**Rattus norvegicus Casp9, Caspase-9 [Q9JHK1]**

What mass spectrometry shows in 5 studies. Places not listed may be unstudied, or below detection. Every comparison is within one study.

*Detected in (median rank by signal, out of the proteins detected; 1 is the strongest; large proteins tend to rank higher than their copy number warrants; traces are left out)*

* spinal cord  #2200 of 7100 (1 study)
* heart primordium  #3100 of 7200 (1 study)
* primitive heart tube  #3100 of 7100 (1 study)
* trigeminal ganglion  #3300 of 4800 (1 study)
* INS-1E cells  #6000 of 10000 (1 study)

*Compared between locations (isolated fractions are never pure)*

* Rattus norvegicus INS-1E cells; cytoplasm vs total lysate: 1.9× higher (n=3)

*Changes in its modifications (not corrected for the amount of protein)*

* S348 phosphorylation (Q9JHK1): rat cardiac cells in an in vitro model of myocardial hypertrophy and fibrosis; myocardial hypertrophy and fibrosis model vs control: 3× lower (n=3)